Proteome of cortical synaptoneurosomes from adult wild-type mice [1-287 of 2301]

Synaptoneurosomes are a crude synaptic preparation obtained by filtering and low-speed centrifugation of brain homogenate. They contain sealed presynaptic terminals together with attached postsynaptic compartments. Here they were isolated from the cerebral cortex of 6-month-old wild-type mice, the controls in a study of a FUS knock-in model of ALS.

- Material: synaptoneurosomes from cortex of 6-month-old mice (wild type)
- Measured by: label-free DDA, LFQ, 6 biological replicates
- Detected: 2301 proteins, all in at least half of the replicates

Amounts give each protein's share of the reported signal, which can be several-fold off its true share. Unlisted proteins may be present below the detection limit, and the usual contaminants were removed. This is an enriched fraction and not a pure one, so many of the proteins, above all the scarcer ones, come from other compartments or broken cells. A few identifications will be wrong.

rank	gene name	accession	share (%)	found in	known location
1	Actg1	P63260	3.7	6/6	cytoplasm and cytoskeleton
2	Atp5f1b	P56480	2.1	6/6	mitochondrion
3	Tuba1a/Tuba1c/Tuba3a	P68369	2.1	6/6	cytoplasm and cytoskeleton
4	Sptan1	P16546	1.8	6/6	cytoplasm and cytoskeleton
5	Mdh2	P08249	1.7	6/6	mitochondrion
6	Atp1a3	Q6PIC6	1.7	6/6	cell membrane
7	Atp5f1a	Q03265	1.6	6/6	mitochondrion and cell membrane
8	Mbp	P04370	1.5	6/6	myelin membrane and cytoplasm
9	Slc1a2	P43006	1.3	6/6	cell membrane
10	Aco2	Q99KI0	1.2	6/6	mitochondrion
11	Basp1	Q91XV3	1.2	6/6	cell membrane and cell projection
12	Sptbn1	Q62261	1.2	6/6	cytoplasm and cytoskeleton
13	Tubb2b	Q9CWF2	1.1	6/6	cytoplasm and cytoskeleton
14	Slc25a4	P48962	1	6/6	mitochondrion and membrane
15	Camk2a	P11798	0.97	6/6	cytoplasm and synapse
16	Stxbp1	O08599	0.88	6/6	cytoplasm and cytosol
17	Hspa8	P63017	0.84	6/6	cytoplasm and melanosome
18	Aldoa	P05064	0.82	6/6	cytoplasm and myofibril
19	Atp1b1	P14094	0.81	6/6	cell membrane and apical cell membrane
20	Gnao1	P18872	0.75	6/6	cell membrane and membrane
21	Syn1	O88935	0.73	6/6	synapse and Golgi
22	Dpysl2	O08553	0.71	6/6	cytoplasm and cytosol
23	Cltc	Q68FD5	0.7	6/6	cytoplasmic vesicle membrane and membrane
24	Hk1	P17710	0.66	6/6	mitochondrion and cytoplasm
25	Cnp	P16330	0.59	6/6	membrane and melanosome
26	Ckb	Q04447	0.59	6/6	cytoplasm and cytosol
27	Plp1	P60202	0.58	6/6	cell membrane and myelin membrane
28	Nsf	P46460	0.58	6/6	cytoplasm
29	Got2	P05202	0.56	6/6	mitochondrion and cell membrane
30	Ywhaz	P63101	0.54	6/6	cytoplasm and melanosome
31	Atp1a2	Q6PIE5	0.51	6/6	membrane and cell membrane
32	Atp1a1	Q8VDN2	0.51	6/6	cell membrane and basolateral cell membrane
33	Calm3/Calm2/Calm1/…	P0DP28	0.47	6/6	cytoplasm and cytoskeleton
34	Hspd1	P63038	0.46	6/6	mitochondrion
35	Eno1	P17182	0.45	6/6	cytoplasm and cell membrane
36	Stx1b	P61264	0.43	6/6	membrane
37	Cs	Q9CZU6	0.42	6/6	mitochondrion
38	Tubb4b	P68372	0.42	6/6	cytoplasm and cytoskeleton
39	Uqcrc1	Q9CZ13	0.39	6/6	mitochondrion
40	Cox4i1	P19783	0.38	6/6	mitochondrion
41	Vdac1	Q60932	0.38	6/6	mitochondrion and cell membrane
42	Glud1	P26443	0.37	6/6	mitochondrion and endoplasmic reticulum
43	Dnm1	P39053	0.37	6/6	cell membrane and membrane
44	Pkm	P52480	0.36	6/6	cytoplasm and nucleus
45	Atp5pd	Q9DCX2	0.36	6/6	mitochondrion
46	Atp2b2	Q9R0K7	0.36	6/6	cell membrane and apical cell membrane
47	Mtco2	P00405	0.35	6/6	mitochondrion
48	Syt1	P46096	0.35	6/6	cytoplasmic vesicle and secretory vesicle membrane
49	Ckmt1	P30275	0.35	6/6	mitochondrion
50	Immt	Q8CAQ8	0.35	6/6	mitochondrion
51	Ank2	Q8C8R3	0.34	6/6	cytoplasm and cytoskeleton
52	Cntn1	P12960	0.34	6/6	cell membrane
53	Eno2	P17183	0.33	6/6	cytoplasm and cell membrane
54	Bsn	O88737	0.33	6/6	cytoplasm and presynaptic active zone
55	Idh3a	Q9D6R2	0.33	6/6	mitochondrion
56	Rab3a	P63011	0.32	6/6	cytoplasm and cytosol
57	Syn2	Q64332	0.31	6/6	synapse
58	Sucla2	Q9Z2I9	0.31	6/6	mitochondrion
59	Tpi1	P17751	0.3	6/6	cytoplasm
60	Map6	Q7TSJ2	0.3	6/6	cytoplasm and cytoskeleton
61	Stx1a	O35526	0.3	6/6	cytoplasmic vesicle and secretory vesicle
62	Prdx5	P99029	0.3	6/6	mitochondrion and cytoplasm
63	Plec	Q9QXS1	0.29	6/6	cytoplasm and cytoskeleton
64	Tuba4a	P68368	0.29	6/6	cytoplasm and cytoskeleton
65	Dld	O08749	0.29	6/6	mitochondrion and nucleus
66	Gpm6a	P35802	0.28	6/6	cell membrane and cell projection
67	Ap2b1	Q9DBG3	0.28	6/6	cell membrane and membrane
68	Ogdh	Q60597	0.28	6/6	mitochondrion and nucleus
69	Dlat	Q8BMF4	0.28	6/6	mitochondrion
70	Ncam1	P13595	0.27	6/6	cell membrane
71	Gnb1	P62874	0.27	6/6	
72	Vamp2	P63044	0.27	6/6	cytoplasmic vesicle and secretory vesicle
73	Ndufs1	Q91VD9	0.27	6/6	mitochondrion
74	Snca	O55042	0.26	6/6	cytoplasm and membrane
75	Actn1	Q7TPR4	0.26	6/6	cytoplasm and cytoskeleton
76	Snap25	P60879	0.25	6/6	cytoplasm and perinuclear region
77	Map1a	Q9QYR6	0.25	6/6	cytoplasm and cytoskeleton
78	Nefm	P08553	0.25	6/6	cytoplasm and cytoskeleton
79	Atp2b1	G5E829	0.25	6/6	cell membrane and basolateral cell membrane
80	Dync1h1	Q9JHU4	0.25	6/6	cytoplasm and cytoskeleton
81	Gpd2	Q64521	0.25	6/6	mitochondrion
82	Atp5po	Q9DB20	0.25	6/6	mitochondrion
83	Abat	P61922	0.24	6/6	mitochondrion
84	Ina	P46660	0.23	6/6	
85	Atp6v1a	P50516	0.23	6/6	cytoplasm and cytosol
86	Hspa9	P38647	0.23	6/6	mitochondrion and nucleus
87	Slc25a5	P51881	0.23	6/6	mitochondrion and membrane
88	Thy1	P01831	0.22	6/6	cell membrane
89	Opa1	P58281	0.22	6/6	mitochondrion
90	Pdha1	P35486	0.22	6/6	mitochondrion
91	Atp6v0a1	Q9Z1G4	0.22	6/6	cytoplasmic vesicle and clathrin-coated vesicle membrane
92	Acat1	Q8QZT1	0.22	6/6	mitochondrion
93	Tufm	Q8BFR5	0.22	6/6	mitochondrion
94	Gap43	P06837	0.21	6/6	cell membrane and cell projection
95	Map2	P20357	0.21	6/6	cytoplasm and cytoskeleton
96	Hsp90aa1	P07901	0.21	6/6	nucleus and cytoplasm
97	Pclo	Q9QYX7	0.21	6/6	presynaptic active zone
98	Hspe1	Q64433	0.21	6/6	mitochondrion
99	Cox5a	P12787	0.21	6/6	mitochondrion
100	Atp6v1b2	P62814	0.21	6/6	apical cell membrane and melanosome
101	Ywhag	P61982	0.21	6/6	cytoplasm and cytosol
102	Septin5	Q9Z2Q6	0.2	6/6	cytoplasm and cytoskeleton
103	Ap2a1	P17426	0.2	6/6	cell membrane and membrane
104	Uqcrc2	Q9DB77	0.2	6/6	mitochondrion
105	Vdac2	Q60930	0.2	6/6	mitochondrion and membrane
106	Fh	P97807	0.2	6/6	mitochondrion and cytoplasm
107	Map1b	P14873	0.2	6/6	cytoplasm and cytoskeleton
108	Cfl1	P18760	0.19	6/6	nucleus and cytoplasm
109	Pacsin1	Q61644	0.19	6/6	cytoplasm and cell projection
110	Oxct1	Q9D0K2	0.19	6/6	mitochondrion
111	Slc25a12	Q8BH59	0.19	6/6	mitochondrion
112	Cend1	Q9JKC6	0.18	6/6	membrane
113	Atp5pf	P97450	0.18	6/6	mitochondrion
114	Slc25a3	Q8VEM8	0.18	6/6	mitochondrion
115	Sfxn3	Q91V61	0.18	6/6	mitochondrion
116	Ywhae	P62259	0.17	6/6	nucleus and cytoplasm
117	Dlg4	Q62108	0.17	6/6	cell membrane and postsynaptic density
118	Uqcrfs1	Q9CR68	0.17	6/6	mitochondrion
119	Atp2a2	O55143	0.17	6/6	endoplasmic reticulum and sarcoplasmic reticulum membrane
120	Sdha	Q8K2B3	0.17	6/6	mitochondrion
121	Nptn	P97300	0.17	6/6	cell membrane and postsynaptic density
122	Tubb5	P99024	0.17	6/6	cytoplasm and cytoskeleton
123	Rtn1	Q8K0T0	0.17	6/6	endoplasmic reticulum and Golgi
124	Ppia	P17742	0.16	6/6	cytoplasm and secreted
125	Atp6v0d1	P51863	0.16	6/6	membrane and lysosome
126	Epb41l3	Q9WV92	0.16	6/6	cytoplasm and cytoskeleton
127	Sod2	P09671	0.16	6/6	mitochondrion
128	Amph	Q7TQF7	0.16	6/6	cytoplasmic vesicle and secretory vesicle
129	Nefl	P08551	0.16	6/6	cell projection and axon
130	Eef1a1	P10126	0.16	6/6	cytoplasm and nucleus
131	Syngap1	F6SEU4	0.15	6/6	membrane and synapse
132	Pc	Q05920	0.15	6/6	mitochondrion
133	Pdhb	Q9D051	0.15	6/6	mitochondrion
134	Myh10	Q61879	0.15	6/6	cell projection and lamellipodium
135	Mtatp8	P03930	0.15	6/6	mitochondrion
136	Mapt	P10637	0.15	6/6	cytoplasm and cytosol
137	Cyc1	Q9D0M3	0.15	6/6	mitochondrion
138	Gapdh	P16858	0.15	6/6	cytoplasm and cytosol
139	Ldhb	P16125	0.15	6/6	cytoplasm and mitochondrion
140	Gatd3	Q9D172	0.15	6/6	mitochondrion
141	Pgam1	Q9DBJ1	0.15	6/6	
142	Dlst	Q9D2G2	0.14	6/6	mitochondrion and nucleus
143	Uba52/Rps27a/Ubb/…	P62984	0.14	6/6	cytoplasm and nucleus
144	Gng2	P63213	0.14	6/6	cell membrane
145	Myo5a	Q99104	0.14	6/6	
146	Gpd1	P13707	0.14	6/6	cytoplasm
147	Atp5pb	Q9CQQ7	0.14	6/6	mitochondrion
148	Pgk1	P09411	0.14	6/6	cytoplasm and cytosol
149	Camk2b	P28652	0.14	6/6	cytoplasm and cytoskeleton
150	Srcin1	Q9QWI6	0.14	6/6	cytoplasm and cytoskeleton
151	Rtn3	Q9ES97	0.14	6/6	endoplasmic reticulum and Golgi
152	Aldh5a1	Q8BWF0	0.14	6/6	mitochondrion
153	Sirpa	P97797	0.14	6/6	membrane
154	Gls	D3Z7P3	0.14	6/6	mitochondrion and cytoplasm
155	Syp	Q62277	0.14	6/6	cytoplasmic vesicle and secretory vesicle
156	Ppp3ca	P63328	0.13	6/6	cytoplasm and cell membrane
157	Glul	P15105	0.13	6/6	cytoplasm and cytosol
158	Slc3a2	P10852	0.13	6/6	apical cell membrane and cell membrane
159	Nfasc	Q810U3	0.13	6/6	cell membrane
160	Septin3	Q9Z1S5	0.13	6/6	cytoplasm and cytoskeleton
161	Cox6c	Q9CPQ1	0.13	6/6	mitochondrion
162	Sdhb	Q9CQA3	0.13	6/6	mitochondrion
163	Got1	P05201	0.13	6/6	cytoplasm
164	Atp6v1e1	P50518	0.13	6/6	apical cell membrane and cytoplasmic vesicle
165	Ndufv1	Q91YT0	0.13	6/6	mitochondrion
166	Septin7	O55131	0.13	6/6	cytoplasm and chromosome
167	Slc12a5	Q91V14	0.13	6/6	cell membrane and cell projection
168	Tomm70	Q9CZW5	0.13	6/6	mitochondrion
169	Prdx6	O08709	0.13	6/6	cytoplasm and lysosome
170	Rtn4	Q99P72	0.13	6/6	endoplasmic reticulum and cell membrane
171	Ppp2r1a	Q76MZ3	0.12	6/6	cytoplasm and nucleus
172	Ahcyl1	Q80SW1	0.12	6/6	endoplasmic reticulum and cytoplasm
173	Phb1	P67778	0.12	6/6	mitochondrion and nucleus
174	Tppp	Q7TQD2	0.12	6/6	Golgi and cytoplasm
175	Septin11	Q8C1B7	0.12	6/6	cytoplasm and cytoskeleton
176	Aldoc	P05063	0.12	6/6	
177	Atp5me	Q06185	0.12	6/6	mitochondrion
178	Pdia3	P27773	0.12	6/6	endoplasmic reticulum and melanosome
179	Sh3gl2	Q62420	0.12	6/6	cytoplasm and membrane
180	Uqcrb	Q9D855	0.12	6/6	mitochondrion
181	Hspa5	P20029	0.12	6/6	endoplasmic reticulum and melanosome
182	Ldha	P06151	0.12	6/6	cytoplasm
183	Crmp1	P97427	0.12	6/6	cytoplasm and cytoskeleton
184	Hsp90ab1	P11499	0.12	6/6	cytoplasm and melanosome
185	Ndufa10	Q99LC3	0.12	6/6	mitochondrion
186	Gdi1	P50396	0.12	6/6	cytoplasm and Golgi
187	Cox5b	P19536	0.12	6/6	mitochondrion
188	Add1	Q9QYC0	0.11	6/6	cytoplasm and cytoskeleton
189	Bin1	O08539	0.11	6/6	nucleus and cytoplasm
190	Rab1a	P62821	0.11	6/6	Golgi and endoplasmic reticulum
191	Ap2a2	P17427	0.11	6/6	cell membrane and membrane
192	Aldh2	P47738	0.11	6/6	mitochondrion
193	Dlg2	Q91XM9	0.11	6/6	cell membrane and postsynaptic density
194	Snap91	Q61548	0.11	6/6	cell membrane and membrane
195	Ndufs2	Q91WD5	0.11	6/6	mitochondrion
196	Calr	P14211	0.11	6/6	endoplasmic reticulum and cytoplasm
197	Npepps	Q11011	0.11	6/6	cytoplasm and cytosol
198	Ctnna2	Q61301	0.11	6/6	cell membrane and cytoplasm
199	Atp5f1c	Q91VR2	0.11	6/6	mitochondrion
200	Pygb	Q8CI94	0.11	6/6	
201	Ap2m1	P84091	0.11	6/6	cell membrane and membrane
202	Mdh1	P14152	0.11	6/6	cytoplasm and cytosol
203	Atp6v1h	Q8BVE3	0.1	6/6	cytoplasmic vesicle and clathrin-coated vesicle membrane
204	Septin8	Q8CHH9	0.1	6/6	cytoplasm and cytoskeleton
205	Ca2	P00920	0.1	6/6	cytoplasm and cell membrane
206	Ndufb10	Q9DCS9	0.1	6/6	mitochondrion
207	Tnr	Q8BYI9	0.1	6/6	secreted and extracellular space
208	Ndufs3	Q9DCT2	0.1	6/6	mitochondrion
209	Napb	P28663	0.1	6/6	membrane
210	Synpo	Q8CC35	0.1	6/6	cytoplasm and cytoskeleton
211	Suclg1	Q9WUM5	0.1	6/6	mitochondrion
212	Nipsnap1	O55125	0.1	6/6	mitochondrion
213	Mog	Q61885	0.1	6/6	membrane
214	Baiap2	Q8BKX1	0.1	6/6	cytoplasm and membrane
215	Ndufv2	Q9D6J6	0.1	6/6	mitochondrion
216	Homer1	Q9Z2Y3	0.099	6/6	cytoplasm and postsynaptic density
217	Sv2a	Q9JIS5	0.099	6/6	presynapse and cytoplasmic vesicle
218	Vsnl1	P62761	0.098	6/6	
219	Sv2b	Q8BG39	0.098	6/6	cytoplasmic vesicle and secretory vesicle
220	Slc8a2	Q8K596	0.096	6/6	cell membrane and basolateral cell membrane
221	Actn4	P57780	0.096	6/6	nucleus and cytoplasm
222	Gpm6b	P35803	0.096	6/6	membrane and cell membrane
223	Cadm3	Q99N28	0.096	6/6	cell membrane and cell junction
224	Slc1a3	P56564	0.095	6/6	cell membrane
225	Lrpprc	Q6PB66	0.095	6/6	mitochondrion and nucleus
226	Ndrg2	Q9QYG0	0.095	6/6	cytoplasm and perinuclear region
227	Letm1	Q9Z2I0	0.094	6/6	mitochondrion
228	Ndufc2	Q9CQ54	0.093	6/6	mitochondrion
229	Palm	Q9Z0P4	0.093	6/6	cell membrane and cell projection
230	Igsf8	Q8R366	0.092	6/6	cell membrane
231	Prdx1	P35700	0.092	6/6	cytoplasm
232	Aldh6a1	Q9EQ20	0.092	6/6	mitochondrion
233	Ndufa9	Q9DC69	0.09	6/6	mitochondrion
234	Atp6v1c1	Q9Z1G3	0.09	6/6	cytoplasmic vesicle and secretory vesicle
235	Ctnnb1	Q02248	0.088	6/6	cytoplasm and nucleus
236	Synj1	Q8CHC4	0.088	6/6	cytoplasm and perinuclear region
237	Gstm1	P10649	0.087	6/6	cytoplasm
238	Vcp	Q01853	0.087	6/6	cytoplasm and cytosol
239	Sod1	P08228	0.085	6/6	cytoplasm and nucleus
240	Ndufa13	Q9ERS2	0.085	6/6	mitochondrion and nucleus
241	Ndufa8	Q9DCJ5	0.084	6/6	mitochondrion
242	Napg	Q9CWZ7	0.084	6/6	membrane and Golgi
243	Septin6	Q9R1T4	0.083	6/6	cytoplasm and cytoskeleton
244	Cox6a1	P43024	0.083	6/6	mitochondrion
245	Hsp90b1	P08113	0.083	6/6	endoplasmic reticulum and sarcoplasmic reticulum lumen
246	Helb	Q6NVF4	0.083	4/6	nucleus and cytoplasm
247	Tagln3	Q9R1Q8	0.082	6/6	
248	Ywhah	P68510	0.082	6/6	cytoplasm
249	Hadha	Q8BMS1	0.082	6/6	mitochondrion
250	Cadm2	Q8BLQ9	0.081	6/6	cell membrane and synapse
251	Gpi	P06745	0.081	6/6	cytoplasm and secreted
252	Cadps	Q80TJ1	0.081	6/6	synapse and cytoplasmic vesicle
253	Pebp1	P70296	0.08	6/6	cytoplasm
254	Canx	P35564	0.08	6/6	endoplasmic reticulum and mitochondrion
255	Dmxl2	Q8BPN8	0.08	6/6	cytoplasmic vesicle and secretory vesicle
256	Tubb4a	Q9D6F9	0.08	6/6	cytoplasm and cytoskeleton
257	Gria2	P23819	0.079	6/6	cell membrane and postsynaptic cell membrane
258	Plcb1	Q9Z1B3	0.079	6/6	nucleus and cytoplasm
259	Ndufs6	P52503	0.079	6/6	mitochondrion
260	Sncb	Q91ZZ3	0.078	6/6	cytoplasm
261	Idh3g	P70404	0.078	6/6	mitochondrion
262	Nme1	P15532	0.078	6/6	cytoplasm and nucleus
263	Marcks	P26645	0.077	6/6	cell membrane and cytoplasm
264	Ndufs4	Q9CXZ1	0.077	6/6	mitochondrion
265	Rph3a	P47708	0.076	6/6	cytoplasmic vesicle and secretory vesicle
266	Pdhx	Q8BKZ9	0.076	6/6	mitochondrion
267	Sirt2	Q8VDQ8	0.076	6/6	nucleus and cytoplasm
268	Vapa	Q9WV55	0.076	6/6	endoplasmic reticulum and cell membrane
269	Pfkm	P47857	0.075	6/6	cytoplasm and cell projection
270	Tpm3	P21107	0.075	6/6	cytoplasm and cytoskeleton
271	Ndufa4	Q62425	0.075	6/6	mitochondrion
272	C1qbp	O35658	0.075	6/6	mitochondrion and nucleus
273	Camkv	Q3UHL1	0.075	6/6	cell membrane and cytoplasmic vesicle membrane
274	Slc17a7	Q3TXX4	0.074	6/6	cytoplasmic vesicle and secretory vesicle
275	Dbn1	Q9QXS6	0.073	6/6	cytoplasm and cell projection
276	Ntm	Q99PJ0	0.073	6/6	cell membrane
277	Ncald	Q91X97	0.072	6/6	
278	Etfa	Q99LC5	0.072	6/6	mitochondrion
279	Hspa12a	Q8K0U4	0.072	6/6	cytoplasm and nucleus
280	Rab7a	P51150	0.071	6/6	cytoplasmic vesicle and phagosome membrane
281	Tkt	P40142	0.07	6/6	
282	Aak1	Q3UHJ0	0.07	6/6	cell membrane and membrane
283	Ndufa12	Q7TMF3	0.069	6/6	mitochondrion
284	Prdx2	Q61171	0.069	6/6	cytoplasm
285	Acadl	P51174	0.067	6/6	mitochondrion
286	Clta	O08585	0.067	6/6	cytoplasmic vesicle membrane and membrane
287	Phb2	O35129	0.067	6/6	mitochondrion and cytoplasm

Mitochondrial proteins such as ATP synthase subunits, malate dehydrogenase, aconitase and cytochrome c oxidase rank higher than in whole cortex, which reflects the many mitochondria in nerve terminals. Presynaptic machinery, including syntaxin-binding protein 1, synapsin-1, syntaxin-1B, synaptotagmin-1 and dynamin-1, is prominent alongside CaMKII alpha. Myelin and astrocytic transporter proteins are still abundant, so the preparation is enriched for synapses but not pure.